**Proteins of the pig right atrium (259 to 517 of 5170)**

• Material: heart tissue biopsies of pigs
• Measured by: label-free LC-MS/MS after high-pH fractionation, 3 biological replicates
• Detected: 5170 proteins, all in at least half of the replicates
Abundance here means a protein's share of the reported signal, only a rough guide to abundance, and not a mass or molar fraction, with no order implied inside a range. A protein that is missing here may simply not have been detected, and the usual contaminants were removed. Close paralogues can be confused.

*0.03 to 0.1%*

| Gene name | Protein id | Protein name |
| --- | --- | --- |
| ABHD11 | ENSSSCP00000008239 | abhydrolase domain containing 11 |
| ACADS | ENSSSCP00000010581 | acyl-CoA dehydrogenase, C-2 to C-3 short chain |
| ACOT13 | ENSSSCP00000001164 | acyl-CoA thioesterase 13 |
| ACOT9 | ENSSSCP00000012957 | acyl-CoA thioesterase 9 |
| ACSF2 | ENSSSCP00000018615 | acyl-CoA synthetase family member 2 |
| ACTA1 | ENSSSCP00000010867 | Sus scrofa actin, alpha 1, skeletal muscle (ACTA1), mRNA. |
| ACY1 | ENSSSCP00000025679 | Sus scrofa aminoacylase 1 (ACY1), mRNA. |
| ADH5 | ENSSSCP00000009795 | alcohol dehydrogenase 5 (class III), chi polypeptide |
| ADHFE1 | ENSSSCP00000006624 | alcohol dehydrogenase, iron containing, 1 |
| AFG3L2 | ENSSSCP00000025028 | AFG3-like AAA ATPase 2 |
| AHCY | ENSSSCP00000007750 | Sus scrofa adenosylhomocysteinase (AHCY), mRNA. |
| AKR1A1 | ENSSSCP00000020540 | aldo-keto reductase family 1, member A1 (aldehyde reductase) |
| ALDH3A2 | ENSSSCP00000019116 | aldehyde dehydrogenase 3 family, member A2 |
| ALDH5A1 | ENSSSCP00000001161 | aldehyde dehydrogenase 5 family, member A1 |
| ALDH7A1 | ENSSSCP00000015155 | aldehyde dehydrogenase 7 family, member A1 |
| ALDH9A1 | ENSSSCP00000006743 | aldehyde dehydrogenase 9 family, member A1 |
| ANK3 | ENSSSCP00000010888 | ankyrin 3, node of Ranvier (ankyrin G) |
| ANXA11 | ENSSSCP00000011017 | Annexin |
| APOA4 | ENSSSCP00000015992 | apolipoprotein A-IV |
| ATM | ENSSSCP00000019250 | Serine-protein kinase ATM |
| ATP5D | ENSSSCP00000014280 | ATP synthase, H+ transporting, mitochondrial F1 complex, delta subunit |
| ATP5E | ENSSSCP00000008032 | Sus scrofa ATP synthase, H+ transporting, mitochondrial F1 complex, epsilon subunit (ATP5E), nuclear gene encoding mitochondrial protein, mRNA. |
| ATP5J | ENSSSCP00000023528 | ATP synthase-coupling factor 6, mitochondrial |
| ATP5MF | Q95339 | ATP synthase F(0) complex subunit f, mitochondrial |
| BCS1L | ENSSSCP00000022842 | BC1 (ubiquinol-cytochrome c reductase) synthesis-like |
| BLVRB | ENSSSCP00000026357 | biliverdin reductase B (flavin reductase (NADPH)) |
| C19orf70 | ENSSSCP00000014371 | chromosome 19 open reading frame 70 |
| C4A | ENSSSCP00000001528 | Sus scrofa complement C4 (C4), mRNA. |
| CA1 | ENSSSCP00000006552 | carbonic anhydrase I |
| CA2 | ENSSSCP00000006550 | carbonic anhydrase II |
| CALD1 | ENSSSCP00000019501 | caldesmon 1 |
| CALU | ENSSSCP00000017566 | calumenin |
| CANX | ENSSSCP00000014907 | calnexin |
| CAT | ENSSSCP00000014135 | catalase |
| CAV1 | ENSSSCP00000017622 | Sus scrofa caveolin 1, caveolae protein, 22kDa (CAV1), mRNA. |
| CAVIN2 | ENSSSCP00000022203 | Uncharacterized protein |
| CCT3 | ENSSSCP00000006914 | chaperonin containing TCP1, subunit 3 (gamma) |
| CCT5 | ENSSSCP00000026564 | chaperonin containing TCP1, subunit 5 (epsilon) |
| CCT6A | ENSSSCP00000008274 | Uncharacterized protein |
| CCT7 | ENSSSCP00000008865 | chaperonin containing TCP1, subunit 7 (eta) |
| CD36 | ENSSSCP00000016332 | Sus scrofa CD36 molecule (thrombospondin receptor) (CD36), mRNA. |
| CFB | ENSSSCP00000001522 | Sus scrofa complement factor B (CFB), mRNA. |
| CKAP4 | ENSSSCP00000000178 | cytoskeleton-associated protein 4 |
| CKB | ENSSSCP00000025941 | creatine kinase, brain |
| CLTC | ENSSSCP00000018720 | clathrin heavy chain 1 |
| COL6A2 | ENSSSCP00000026262 | Uncharacterized protein |
| COMT | ENSSSCP00000010805 | catechol-O-methyltransferase |
| COQ6 | ENSSSCP00000002553 | coenzyme Q6 monooxygenase |
| CPT2 | ENSSSCP00000004167 | carnitine palmitoyltransferase 2 |
| CRAT | ENSSSCP00000006075 | carnitine O-acetyltransferase |
| CSRP1 | ENSSSCP00000024864 | cysteine and glycine-rich protein 1 |
| CTNNA1 | ENSSSCP00000015253 | catenin (cadherin-associated protein), alpha 1, 102kDa |
| CYB5A | ENSSSCP00000005246 | Sus scrofa cytochrome b5 type A (microsomal) (CYB5A), mRNA. |
| CYB5R3 | ENSSSCP00000000040 | cytochrome b5 reductase 3 |
| DBI | ENSSSCP00000021888 | Sus scrofa diazepam binding inhibitor (GABA receptor modulator, acyl-CoA binding protein) (DBI), mRNA. |
| DCN | ENSSSCP00000000977 | Sus scrofa decorin (DCN), mRNA. |
| DDX17 | ENSSSCP00000000108 | DEAD (Asp-Glu-Ala-Asp) box helicase 17 |
| DDX39B | Q29024 | Spliceosome RNA helicase DDX39B |
| DHRS4 | ENSSSCP00000002200 | Sus scrofa dehydrogenase/reductase (SDR family) member 4 (DHRS4), mRNA. |
| DMD | ENSSSCP00000030238 | Sus scrofa dystrophin (DMD), mRNA. |
| DNASE1L2 | ENSSSCP00000024948 | enoyl-CoA delta isomerase 1 |
| EEF1D | ENSSSCP00000027251 | Uncharacterized protein |
| EEF1G | ENSSSCP00000013894 | Elongation factor 1-gamma |
| EIF4A2 | ENSSSCP00000012574 | Sus scrofa eukaryotic translation initiation factor 4A2 (EIF4A2), mRNA. |
| ELOB | ENSSSCP00000008610 | transcription elongation factor B (SIII), polypeptide 2 (18kDa, elongin B) |
| ENSSSCG00000000071 | ENSSSCP00000000076 | suppression of tumorigenicity 13 (colon carcinoma) (Hsp70 interacting protein) |
| ENSSSCG00000000905 | ENSSSCP00000000968 | NADH dehydrogenase (ubiquinone) 1 alpha subcomplex, 12 |
| ENSSSCG00000000908 | ENSSSCP00000000971 | ubiquitin-conjugating enzyme E2N |
| ENSSSCG00000002348 | ENSSSCP00000002547 | acyl-CoA thioesterase 6 |
| ENSSSCG00000003903 | ENSSSCP00000004218 |  |
| ENSSSCG00000003930 | ENSSSCP00000004246 | ribosomal protein S8 |
| ENSSSCG00000005826 | ENSSSCP00000006234 | phosphohistidine phosphatase 1 |
| ENSSSCG00000006395 | ENSSSCP00000006818 | transgelin 2 |
| ENSSSCG00000008120 | ENSSSCP00000008670 | Uncharacterized protein |
| ENSSSCG00000008309 | ENSSSCP00000008871 | sepiapterin reductase (7,8-dihydrobiopterin:NADP+ oxidoreductase) |
| ENSSSCG00000011266 | ENSSSCP00000012012 | Uncharacterized protein |
| ENSSSCG00000011343 | ENSSSCP00000012096 | microtubule-associated protein 4 |
| ENSSSCG00000011764 | ENSSSCP00000012534 | NADH dehydrogenase (ubiquinone) 1 beta subcomplex, 5, 16kDa |
| ENSSSCG00000012274 | ENSSSCP00000013062 | NADH dehydrogenase (ubiquinone) 1 beta subcomplex, 11, 17.3kDa |
| ENSSSCG00000012459 | ENSSSCP00000029378 | apolipoprotein O-like |
| ENSSSCG00000013596 | ENSSSCP00000014449 | Uncharacterized protein |
| ENSSSCG00000014264 | ENSSSCP00000015173 | histidine triad nucleotide binding protein 1 |
| ENSSSCG00000016100 | ENSSSCP00000017058 | NADH dehydrogenase (ubiquinone) 1 beta subcomplex, 3, 12kDa |
| ENSSSCG00000016466 | ENSSSCP00000017448 | glutathione S-transferase kappa 1 |
| ENSSSCG00000016607 | ENSSSCP00000017591 | NADH dehydrogenase (ubiquinone) 1 alpha subcomplex, 5 |
| ENSSSCG00000016881 | ENSSSCP00000017889 | ATP synthase, H+ transporting, mitochondrial Fo complex, subunit d |
| ENSSSCG00000016998 | ENSSSCP00000027846 | nucleophosmin (nucleolar phosphoprotein B23, numatrin) |
| ENSSSCG00000017090 | ENSSSCP00000018106 | Annexin |
| ENSSSCG00000017267 | ENSSSCP00000018294 |  |
| ENSSSCG00000017939 | ENSSSCP00000019005 |  |
| ENSSSCG00000021111 | ENSSSCP00000010316 | Uncharacterized protein |
| ENSSSCG00000022357 | ENSSSCP00000028049 | ribosomal protein S27a |
| ENSSSCG00000022645 | ENSSSCP00000020093 | H2A histone family, member X |
| ENSSSCG00000023361 | ENSSSCP00000026277 | mitochondrial ribosomal protein S36 |
| ENSSSCG00000023595 | ENSSSCP00000027309 | adenylate kinase 3 |
| ENSSSCG00000024355 | ENSSSCP00000027076 | adenylate kinase 2 |
| ENSSSCG00000025567 | ENSSSCP00000024567 | Fascin |
| ENSSSCG00000025688 | ENSSSCP00000027554 | cytochrome c oxidase subunit VIa polypeptide 2 |
| ENSSSCG00000025868 | ENSSSCP00000027727 | Uncharacterized protein |
| ENSSSCG00000026807 | ENSSSCP00000026137 | NADH dehydrogenase (ubiquinone) 1 beta subcomplex, 4, 15kDa |
| ENSSSCG00000027353 | ENSSSCP00000019211 | ribosomal protein S7 |
| ENSSSCG00000027879 | ENSSSCP00000027553 |  |
| ENSSSCG00000028448 | ENSSSCP00000027517 | leucine aminopeptidase 3 |
| ENSSSCG00000028729 | ENSSSCP00000027849 |  |
| ENSSSCG00000029251 | ENSSSCP00000020164 | Uncharacterized protein |
| ENSSSCG00000029546 | ENSSSCP00000021116 | Uncharacterized protein |
| ENSSSCG00000030072 | ENSSSCP00000022037 |  |
| ENSSSCG00000030298 | ENSSSCP00000025817 | Uncharacterized protein |
| ENSSSCG00000030385 | ENSSSCP00000027363 | Uncharacterized protein |
| ENSSSCP00000017650 | ENSSSCP00000017650 | septin 7 |
| EPB41L2 | ENSSSCP00000004533 | Uncharacterized protein |
| EPRS | ENSSSCP00000011535 | glutamyl-prolyl-tRNA synthetase |
| ESD | ENSSSCP00000010038 | Sus scrofa esterase D (ESD), mRNA. |
| EZR | ENSSSCP00000004385 | ezrin |
| F2 | ENSSSCP00000014081 | coagulation factor II (thrombin) |
| FABP3 | ENSSSCP00000003848 | Uncharacterized protein |
| FAM162A | ENSSSCP00000024546 | family with sequence similarity 162, member A |
| FASN | ENSSSCP00000021647 | Sus scrofa fatty acid synthase (FASN), mRNA. |
| FBLN5 | ENSSSCP00000002645 | fibulin 5 |
| FBN1 | ENSSSCP00000005017 |  |
| FERMT2 | ENSSSCP00000005419 | fermitin family member 2 |
| FGA | ENSSSCP00000009602 | Fibrinogen alpha chain |
| FHL1 | ENSSSCP00000013501 | Sus scrofa four and a half LIM domains 1 protein, isoform C (FHL1C), mRNA. |
| GDI1 | ENSSSCP00000020252 | GDP dissociation inhibitor 1 |
| GLO1 | ENSSSCP00000022159 | glyoxalase I |
| GLUD1 | ENSSSCP00000011056 | Sus scrofa glutamate dehydrogenase 1 (GLUD1), nuclear gene encoding mitochondrial protein, mRNA. |
| GNAI2 | ENSSSCP00000012152 | Sus scrofa guanine nucleotide binding protein (G protein), alpha inhibiting activity polypeptide 2 (GNAI2), mRNA. |
| GNB1 | ENSSSCP00000027098 | Uncharacterized protein |
| GPD1L | ENSSSCP00000025060 | glycerol-3-phosphate dehydrogenase 1-like |
| GPT | ENSSSCP00000006308 | Alanine aminotransferase 1 |
| GSTP1 | ENSSSCP00000013714 | Uncharacterized protein |
| GSTZ1 | ENSSSCP00000030279 | glutathione S-transferase zeta 1 |
| GYG1 | ENSSSCP00000012468 | glycogenin 1 |
| GYS1 | ENSSSCP00000003419 | Sus scrofa glycogen synthase 1 (muscle) (GYS1), mRNA. |
| H-FABP | ENSSSCP00000003898 | Fatty acid-binding protein |
| HIBADH | ENSSSCP00000017685 |  |
| HMGCL | ENSSSCP00000023921 | 3-hydroxymethyl-3-methylglutaryl-CoA lyase |
| HNRNPA1L2 | ENSSSCP00000000304 | Sus scrofa heterogeneous nuclear ribonucleoprotein A1 (HNRNPA1), mRNA. |
| HNRNPA3 | ENSSSCP00000016940 | heterogeneous nuclear ribonucleoprotein A3 |
| HNRNPH1 | ENSSSCP00000014909 | heterogeneous nuclear ribonucleoprotein H1 (H) |
| HNRNPM | ENSSSCP00000014455 | heterogeneous nuclear ribonucleoprotein M |
| HRC | ENSSSCP00000003423 | histidine rich calcium binding protein |
| HSDL2 | ENSSSCP00000005864 | hydroxysteroid dehydrogenase like 2 |
| HSPA4 | ENSSSCP00000015203 | heat shock 70kDa protein 4 |
| HSPB2 | ENSSSCP00000015950 | Uncharacterized protein |
| HSPB7 | ENSSSCP00000024359 | heat shock 27kDa protein family, member 7 (cardiovascular) |
| IARS2 | ENSSSCP00000011538 | Uncharacterized protein |
| IDH1 | ENSSSCP00000022058 | isocitrate dehydrogenase 1 (NADP+), soluble |
| ILK | ENSSSCP00000020640 | integrin-linked kinase |
| ISOC2 | ENSSSCP00000003568 | isochorismatase domain containing 2 |
| ITGB1 | ENSSSCP00000011838 | integrin, beta 1 (fibronectin receptor, beta polypeptide, antigen CD29 includes MDF2, MSK12) |
| ITIH1 | ENSSSCP00000012202 | Uncharacterized protein |
| ITIH2 | ENSSSCP00000011867 | Inter-alpha-trypsin inhibitor heavy chain H2 |
| ITIH3 | ENSSSCP00000012204 | inter-alpha-trypsin inhibitor heavy chain 3 |
| KPNB1 | ENSSSCP00000018562 | karyopherin (importin) beta 1 |
| KTN1 | ENSSSCP00000005439 | kinectin 1 (kinesin receptor) |
| LAMC1 | ENSSSCP00000016491 | laminin, gamma 1 (formerly LAMB2) |
| LAP3 | P28839 | Cytosol aminopeptidase |
| LDHA | ENSSSCP00000014202 | Sus scrofa lactate dehydrogenase A (LDHA), mRNA. |
| LGALS1 | ENSSSCP00000000129 | lectin, galactoside-binding, soluble, 1 |
| LMNB1 | ENSSSCP00000015156 | lamin B1 |
| LOC396903 | ENSSSCP00000019055 | myosin, heavy chain 10, non-muscle |
| LOC654323 | ENSSSCP00000007654 |  |
| LOC733605 | ENSSSCP00000011737 | Sus scrofa NADH dehydrogenase 1 beta subcomplex 6 (LOC733605), mRNA. |
| LTA4H | ENSSSCP00000000954 | Sus scrofa leukotriene A4 hydrolase (LTA4H), mRNA. |
| LUM | ENSSSCP00000000978 | lumican |
| MAOB | ENSSSCP00000028353 | monoamine oxidase B |
| MAP1B | ENSSSCP00000017984 | microtubule-associated protein 1B |
| ME3 | ENSSSCP00000015839 | malic enzyme 3, NADP(+)-dependent, mitochondrial |
| MIF | P80928 | Macrophage migration inhibitory factor |
| MLIP | ENSSSCP00000001615 |  |
| MT-ATP8 | Q35914 | ATP synthase F(0) complex subunit 8 |
| MYH8 | ENSSSCP00000019080 | myosin, heavy chain 1, skeletal muscle, adult |
| MYL6 | ENSSSCP00000000411 | Sus scrofa myosin, light chain 6, alkali, smooth muscle and non-muscle (MYL6), mRNA. |
| NACA | ENSSSCP00000021133 | Uncharacterized protein |
| NCEH1 | ENSSSCP00000012526 | neutral cholesterol ester hydrolase 1 |
| NDRG2 | ENSSSCP00000022825 | NDRG family member 2 |
| NDUFA13 | ENSSSCP00000014816 | Uncharacterized protein |
| NDUFB9 | ENSSSCP00000006384 | NADH dehydrogenase (ubiquinone) 1 beta subcomplex, 9, 22kDa |
| NDUFC2 | ENSSSCP00000027775 | NADH dehydrogenase [ubiquinone] 1 subunit C2 |
| NDUFS5 | ENSSSCP00000003958 | NADH dehydrogenase (ubiquinone) Fe-S protein 5, 15kDa (NADH-coenzyme Q reductase) |
| NDUFS6 | ENSSSCP00000018131 | NADH dehydrogenase (ubiquinone) Fe-S protein 6, 13kDa (NADH-coenzyme Q reductase) |
| NDUFV3 | ENSSSCP00000026803 | NADH dehydrogenase (ubiquinone) flavoprotein 3, 10kDa |
| NIT2 | ENSSSCP00000012751 | nitrilase family, member 2 |
| NONO | ENSSSCP00000027184 | Uncharacterized protein |
| NPEPPS | ENSSSCP00000018561 | aminopeptidase puromycin sensitive |
| NPG1 | ENSSSCP00000027630 | Sus scrofa protegrin 3 (NPG3), mRNA. |
| NPPB | P07634 | Natriuretic peptides B |
| OBSCN | ENSSSCP00000020564 |  |
| OPA1 | ENSSSCP00000012593 | optic atrophy 1 (autosomal dominant) |
| PACSIN3 | ENSSSCP00000014072 | Uncharacterized protein |
| PCBP1 | ENSSSCP00000022410 | poly(rC) binding protein 1 |
| PCCB | ENSSSCP00000012423 | Sus scrofa propionyl CoA carboxylase, beta polypeptide (PCCB), nuclear gene encoding mitochondrial protein, mRNA. |
| PCMT1 | ENSSSCP00000004436 | Sus scrofa protein-L-isoaspartate (D-aspartate) O-methyltransferase (PCMT1), mRNA. |
| PDCD6IP | ENSSSCP00000011985 | programmed cell death 6 interacting protein |
| PDIA4 | ENSSSCP00000016385 | protein disulfide isomerase family A, member 4 |
| PDIA6 | ENSSSCP00000009202 | Sus scrofa protein disulfide isomerase family A, member 6 (PDIA6), mRNA. |
| PDLIM1 | ENSSSCP00000011180 |  |
| PFKL | ENSSSCP00000022897 | phosphofructokinase, liver |
| PLG | ENSSSCP00000004364 | plasminogen |
| PPIF | ENSSSCP00000011016 | Peptidyl-prolyl cis-trans isomerase |
| PPP2R1A | ENSSSCP00000024131 | Sus scrofa protein phosphatase 2, regulatory subunit A, alpha (PPP2R1A), mRNA. |
| PRKACA | ENSSSCP00000014641 | protein kinase, cAMP-dependent, catalytic, alpha |
| PRKAR1A | ENSSSCP00000018286 | protein kinase, cAMP-dependent, regulatory, type I, alpha |
| PSMA1 | ENSSSCP00000014233 | Proteasome subunit alpha type |
| PSMA6 | ENSSSCP00000002132 | Sus scrofa proteasome (prosome, macropain) subunit, alpha type, 6 (PSMA6), mRNA. |
| PSME1 | ENSSSCP00000002192 | Sus scrofa proteasome (prosome, macropain) activator subunit 1 (PA28 alpha) (PSME1), mRNA. |
| PYGL | ENSSSCP00000005402 | phosphorylase, glycogen, liver |
| QDPR | ENSSSCP00000024691 | quinoid dihydropteridine reductase |
| RAP1A | ENSSSCP00000025441 |  |
| RDX | ENSSSCP00000015937 | radixin |
| REEP5 | ENSSSCP00000027111 | receptor accessory protein 5 |
| RPL15 | ENSSSCP00000024447 | ribosomal protein L15 |
| RPL18 | ENSSSCP00000019602 | 60S ribosomal protein L18 |
| RPL3 | ENSSSCP00000000093 | ribosomal protein L3 |
| RPL4 | ENSSSCP00000005322 | ribosomal protein L4 |
| RPL5 | ENSSSCP00000007354 | Sus scrofa ribosomal protein L5 (RPL5), mRNA. |
| RPL6 | ENSSSCP00000020107 | Sus scrofa ribosomal protein L6 (RPL6), mRNA. |
| RPL7 | ENSSSCP00000006593 | ribosomal protein L7 |
| RPL7A | ENSSSCP00000028140 | ribosomal protein L7a |
| RPL8 | ENSSSCP00000020790 | ribosomal protein L8 |
| RPLP2 | ENSSSCP00000013652 | 60S acidic ribosomal protein P2 |
| RPN1 | ENSSSCP00000012376 | ribophorin I |
| RPS13 | ENSSSCP00000014220 | 40S ribosomal protein S13 |
| RPS16 | ENSSSCP00000027401 | 40S ribosomal protein S16 |
| RPS3A | ENSSSCP00000009623 |  |
| RPS4X | ENSSSCP00000013201 | Sus scrofa ribosomal protein S4 (RPS4), mRNA. |
| RPS9 | ENSSSCP00000022609 | ribosomal protein S9 |
| RTCB | ENSSSCP00000000165 | RNA 2,3-cyclic phosphate and 5-OH ligase |
| SELENBP1 | ENSSSCP00000007063 | selenium binding protein 1 |
| SERBP1 | ENSSSCP00000004109 | SERPINE1 mRNA binding protein 1 |
| SERPINA3-1 | ENSSSCP00000002694 | Uncharacterized protein |
| SERPINB2 | ENSSSCP00000005261 | serpin peptidase inhibitor, clade B (ovalbumin), member 2 |
| SERPINH1 | ENSSSCP00000015778 | serpin peptidase inhibitor, clade H (heat shock protein 47), member 1, (collagen binding protein 1) |
| SLC25A13 | ENSSSCP00000016263 | solute carrier family 25 (aspartate/glutamate carrier), member 13 |
| SLC4A1 | ENSSSCP00000018393 | solute carrier family 4 (anion exchanger), member 1 (Diego blood group) |
| SMPX | ENSSSCP00000024817 | Sus scrofa small muscle protein, X-linked (SMPX), mRNA. |
| SMYD1 | ENSSSCP00000008770 | SET and MYND domain containing 1 |
| SNRPD3 | ENSSSCP00000010731 | small nuclear ribonucleoprotein D3 polypeptide 18kDa |
| SNTA1 | ENSSSCP00000007737 | syntrophin, alpha 1 |
| SOD1 | ENSSSCP00000026815 | Sus scrofa superoxide dismutase 1, soluble (SOD1), mRNA. |
| STIP1 | ENSSSCP00000025642 |  |
| TAGLN | ENSSSCP00000015997 | transgelin |
| TALDO1 | Q29593 | Transaldolase |
| TCP1 | ENSSSCP00000004374 | t-complex 1 |
| TGFBI | ENSSSCP00000015228 | transforming growth factor, beta-induced, 68kDa |
| THNSL1 | ENSSSCP00000011807 | threonine synthase-like 1 (S. cerevisiae) |
| TIMM44 | ENSSSCP00000014442 | translocase of inner mitochondrial membrane 44 homolog (yeast) |
| TKT | ENSSSCP00000026108 | Sus scrofa transketolase (TKT), mRNA. |
| TMOD1 | ENSSSCP00000024146 | Uncharacterized protein |
| TNNI1 | ENSSSCP00000021295 | troponin I type 1 (skeletal, slow) |
| TPM4 | P67937 | Tropomyosin alpha-4 chain |
| TST | ENSSSCP00000000137 | thiosulfate sulfurtransferase (rhodanese) |
| TUBA1B | Q2XVP4 | Tubulin alpha-1B chain |
| TXN | ENSSSCP00000005849 | Sus scrofa thioredoxin (TXN), mRNA. |
| VAPB | ENSSSCP00000008012 | Sus scrofa VAMP (vesicle-associated membrane protein)-associated protein B and C (VAPB), mRNA. |
| VCAN | ENSSSCP00000022885 | Sus scrofa versican (VCAN), mRNA. |
| YWHAB | ENSSSCP00000007864 | tyrosine 3-monooxygenase/tryptophan 5-monooxygenase activation protein, beta |
| YWHAH | ENSSSCP00000010705 | tyrosine 3-monooxygenase/tryptophan 5-monooxygenase activation protein, eta |